## SLC25A46 Mitochondrial outer membrane protein SLC25A46, Homo sapiens (entries 1 to 172 of 345)

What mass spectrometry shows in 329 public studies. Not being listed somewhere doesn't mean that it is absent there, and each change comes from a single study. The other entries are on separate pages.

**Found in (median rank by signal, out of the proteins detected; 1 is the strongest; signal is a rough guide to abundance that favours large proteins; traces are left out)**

- pelvis bone marrow — #880 of 5500 (1 study)
- CA1 region of hippocampus — #880 of 5300 (1 study)
- bile duct — #960 of 4600 (1 study)
- vertebra bone marrow — #1200 of 5400 (1 study)
- entorhinal cortex — #1100 of 4800 (1 study)
- white matter — #1500 of 6900 (1 study)
- induced hepatocytes — #1400 of 5900 (1 study)
- jejunal enterocytes — #1500 of 6200 (1 study)
- valve interstitial cells — #1700 of 7600 (1 study)
- 2-cell embryo — #1600 of 6100 (1 study)
- germinal vesicle oocytes — #1600 of 6000 (1 study)
- PEO1 cells — #1700 of 6300 (1 study)
- perirhinal cortex — #1600 of 4900 (1 study)
- cerebral cortex — #1800 of 5500 (5 studies, 1000 to 2000)
- colorectal cancer organoids — #2000 of 6200 (1 study)
- blood platelets — #1600 of 4100 (1 study)
- heart left ventricle — #1900 of 5500 (3 studies, 1200 to 2000)
- kidney — #2000 of 6400 (1 study)
- left ventricle myocardium — #1300 of 2700 (2 studies, 1300 to 1400)
- hippocampus — #1800 of 4800 (3 studies, 930 to 2700)
- occipital artery — #1700 of 4200 (1 study)
- olfactory bulb — #1500 of 3300 (1 study)
- right ventricle myocardium — #1300 of 2600 (1 study)
- substantia nigra — #1900 of 5000 (2 studies, 1700 to 2100)
- temporal cortex — #1900 of 4800 (2 studies, 1500 to 2200)
- synovial membrane — #2300 of 7000 (1 study)
- iPSC-derived cortical neurons — #1900 of 4600 (1 study)
- brain — #1900 of 4700 (5 studies, 1300 to 3000)
- craniopharyngioma — #2000 of 5300 (1 study)
- BE(2)-C cells — #2500 of 7400 (1 study)
- dentate gyrus — #2000 of 4900 (1 study)
- pericytes — #2400 of 6500 (1 study)
- premotor cortex — #1800 of 3700 (1 study)
- mesangial cells — #2500 of 6800 (1 study)
- cerebellum — #1900 of 3700 (5 studies, 1400 to 2500)
- colorectal adenoma — #2200 of 5200 (2 studies, 1900 to 2500)
- limbal epithelial stem cells — #2000 of 4100 (1 study)
- jejunal mucosa — #2500 of 6400 (1 study)
- MFM223 and MDA-MB-231 cells — #2600 of 6900 (1 study)
- iPSC-derived dopaminergic neurons — #2900 of 8800 (1 study)
- blastocyst — #2400 of 5800 (1 study)
- frontal cortex — #2000 of 3900 (4 studies, 1100 to 4500)
- hepatocytes — #2200 of 4800 (4 studies, 2000 to 2400)
- DAOY cells — #2700 of 7000 (1 study)
- D283 Med cells — #3200 of 9600 (1 study)
- brainstem — #2100 of 4000 (1 study)
- H460 cells — #2700 of 6500 (1 study)
- interventricular septum — #2400 of 5400 (1 study)
- cardiac fibroblasts — #2100 of 3900 (1 study)
- left ventricle — #2500 of 5600 (4 studies, 1600 to 3200)
- KM12 cells — #2200 of 4300 (1 study)
- differentiated neural progenitor cells — #2600 of 5900 (1 study)
- Merkel cell carcinoma xenograft tumor (Homo sapiens with Mus musculus) — #3500 of 11000 (1 study)
- liver spheroids — #2600 of 5900 (1 study)
- thoracic aorta — #2800 of 6800 (1 study)
- pericytes (Homo sapiens with Severe acute respiratory syndrome coronavirus 2) — #2800 of 6500 (1 study)
- N/TERT-1 keratinocytes — #2900 of 6900 (1 study)
- dermal fibroblasts — #2900 of 7100 (2 studies, 2100 to 3800)
- primary hepatocytes — #2600 of 5400 (2 studies, 2200 to 2900)
- pericytes (Homo sapiens with Human immunodeficiency virus 1 with Severe acute respiratory syndrome coronavirus 2) — #2800 of 6500 (1 study)
- CD8+ CAR-T cells — #2800 of 6400 (1 study)
- MNT-1 cells — #2600 of 5800 (2 studies, 2000 to 3300)
- skull bone marrow — #2400 of 4300 (1 study)
- KM12L4a cells — #2700 of 5600 (1 study)
- Hs 578T cells — #2800 of 5800 (1 study)
- T24 cells — #2300 of 4100 (2 studies, 1400 to 3200)
- cardiac organoids — #2300 of 3900 (1 study)
- OV231 cells — #3100 of 7200 (1 study)
- astrocytes — #2800 of 5600 (1 study)
- temporal lobe — #2300 of 3800 (1 study)
- Flp-In T-REx 293 cells — #3400 of 8300 (1 study)
- medulloblastoma tumor — #3500 of 8300 (1 study)
- LX-2 cells — #3300 of 7300 (2 studies, 2300 to 4200)
- K029A cells — #3100 of 6600 (1 study)
- osteoblasts — #3200 of 7100 (1 study)
- medulloblastoma — #3400 of 7700 (2 studies, 3300 to 3400)
- left atrium — #2800 of 5300 (1 study)
- kidney tubulointerstitium — #3200 of 6800 (1 study)
- iPSC-derived neurons — #3300 of 7500 (4 studies, 3000 to 5000)
- soleus muscle — #2600 of 4700 (2 studies, 1600 to 3700)
- platelets — #2200 of 3100 (1 study)
- AML cells — #3100 of 6300 (2 studies, 3000 to 3200)
- fibroblasts — #3100 of 6200 (2 studies, 1100 to 5000)
- myocardium — #3000 of 6000 (1 study)
- prefrontal cortex — #3600 of 8500 (1 study)
- right atrial appendage — #2500 of 3900 (1 study)
- liver — #2800 of 4900 (13 studies, middle half 2400 to 3100)
- CD4+ CAR-T cells — #2900 of 5100 (1 study)
- temporal artery — #2600 of 4200 (1 study)
- cultured adipocytes — #3100 of 6000 (1 study)
- kidney tubules — #2800 of 5000 (1 study)
- pancreas — #3200 of 6200 (1 study)
- right atrium — #3000 of 5200 (2 studies, 2900 to 3000)
- astrocytes (Homo sapiens with Human immunodeficiency virus 1 with Severe acute respiratory syndrome coronavirus 2) — #3100 of 5600 (1 study)
- OVCAR-3 cells — #3800 of 8700 (2 studies, 1800 to 5800)
- MCF7 and T47D cells — #3600 of 7400 (1 study)
- astrocytes (Homo sapiens with Severe acute respiratory syndrome coronavirus 2) — #3100 of 5600 (1 study)
- leukemic stem/progenitor cells — #3700 of 7800 (1 study)
- bone marrow mesenchymal stem cells — #3500 of 7100 (1 study)
- iPSC-derived midbrain dopaminergic neurons — #3500 of 6800 (2 studies, 3200 to 3700)
- iPSC-derived neural cells — #3800 of 8300 (1 study)
- SW620 cells — #3800 of 7900 (1 study)
- iPSC-derived cardioids — #2900 of 4600 (1 study)
- aortic smooth muscle cells — #3100 of 5300 (1 study)
- iPSC-derived endothelial cells — #3500 of 6700 (1 study)
- Ramos cells — #3600 of 6800 (1 study)
- MDA-MB-231 cells — #4000 of 8500 (6 studies, 3200 to 5300)
- CD4+ T cells — #3800 of 7700 (2 studies, 2500 to 5100)
- induced neurons — #3800 of 7600 (3 studies, 2200 to 4800)
- cancer-associated fibroblasts — #3600 of 6700 (2 studies, 2200 to 4900)
- THP-1 macrophages — #3200 of 5500 (2 studies, 2900 to 3600)
- iPSC-derived astrocytes — #3400 of 6000 (2 studies, 3200 to 3500)
- Huh7 cells (Homo sapiens with SARS coronavirus) — #3500 of 6500 (1 study)
- iPSC-derived neuronal cells — #3800 of 7600 (1 study)
- SW480 cells — #3900 of 7900 (3 studies, 3800 to 6200)
- iPSC-derived cardiomyocytes — #3600 of 6500 (3 studies, 2800 to 6300)
- pancreatic islets — #3700 of 6900 (1 study)
- cortical organoids — #3100 of 4900 (3 studies, 2500 to 3300)
- MCF10A cells — #3500 of 6300 (1 study)
- LGG275 astrocytoma cells — #3200 of 5300 (1 study)
- 1321N1 cells — #4600 of 11000 (1 study)
- mobilized peripheral blood CD34+ cells — #4100 of 8300 (1 study)
- skeletal muscle — #3100 of 4600 (2 studies, 2600 to 3600)
- Jurkat cells — #4200 of 8400 (3 studies, 3900 to 5900)
- THP-1 cells — #3300 of 5300 (2 studies, 3100 to 3600)
- hippocampal graft (Homo sapiens with Mus musculus) — #4000 of 7600 (1 study)
- organotypic epidermis — #3800 of 6700 (1 study)
- intestinal organoid monolayers (Homo sapiens with microbial community) — #3700 of 6300 (1 study)
- cancer cell lines — #3700 of 6600 (1 study)
- SK-N-BE(2) cells — #4000 of 7600 (1 study)
- HFFF2 cells — #3800 of 6700 (1 study)
- kidney cortex — #3700 of 6200 (1 study)
- osteosarcoma cells — #4000 of 7100 (1 study)
- BT-549 cells — #4000 of 7000 (1 study)
- MEG-01 cells — #4100 of 7300 (2 studies, 3200 to 5000)
- Huh7 cells (Homo sapiens with MERS coronavirus) — #4000 of 6900 (1 study)
- HUVEC — #3800 of 6000 (1 study)
- MEL202 R625G-DEG cells — #4300 of 7900 (1 study)
- A-498 cells — #4200 of 7400 (1 study)
- NB1 cells — #4500 of 8300 (2 studies, 3000 to 6000)
- retinal pigment epithelium — #4200 of 7100 (1 study)
- HT-1080 cells — #4700 of 8900 (1 study)
- iPSC-derived astrocytes (Homo sapiens with JC polyomavirus) — #4300 of 7600 (1 study)
- EBC-1 cells — #4200 of 7100 (1 study)
- proximal tubular epithelial cells — #4000 of 6400 (1 study)
- microglia — #4300 of 7200 (1 study)
- bone marrow plasma cells — #3900 of 5900 (1 study)
- T cells — #3700 of 5400 (1 study)
- endothelial colony forming cells — #4600 of 8300 (1 study)
- dermal microvascular endothelial cells — #4100 of 6500 (1 study)
- A549 cells (Homo sapiens with Influenza A virus) — #4800 of 8800 (2 studies, 3700 to 5900)
- peripheral blood leukemia cells — #3800 of 5500 (1 study)
- placenta barrier model — #4300 of 7000 (1 study)
- renal proximal tubular epithelial cells — #4100 of 6400 (1 study)
- 1BR3-hTERT cells — #4400 of 7400 (1 study)
- U937 cells — #4300 of 6800 (2 studies)
- SH-SY5Y cells — #4900 of 8900 (4 studies, 3100 to 5900)
- memory T cells — #3800 of 5500 (1 study)
- liver metastasis — #4300 of 7000 (1 study)
- Calu-3 cells — #4500 of 7400 (2 studies)
- MCF-7 cells — #4500 of 7600 (5 studies, 4000 to 5700)
- MIA PaCa-2 cells — #4300 of 6900 (2 studies, 3200 to 5400)
- Caco-2 cells — #4100 of 6300 (2 studies, 3600 to 4700)
- mammary xenograft tumor (Homo sapiens with Mus musculus) — #4700 of 8100 (1 study)
- midbrain organoids — #4100 of 6300 (1 study)
- U1 cells (Homo sapiens with Human immunodeficiency virus 1) — #4200 of 6400 (1 study)
- peripheral blood mononuclear cells — #4100 of 6100 (4 studies, 3400 to 4400)
- hepatic stellate cells — #4200 of 6400 (1 study)
- renal proximal tubular epithelial cells (Homo sapiens with BK polyomavirus) — #4200 of 6400 (1 study)
- A549 cells — #4500 of 7300 (7 studies, 3600 to 6600)
- jejunal enteroids — #4300 of 6700 (1 study)
- foreskin fibroblasts — #4500 of 7200 (1 study)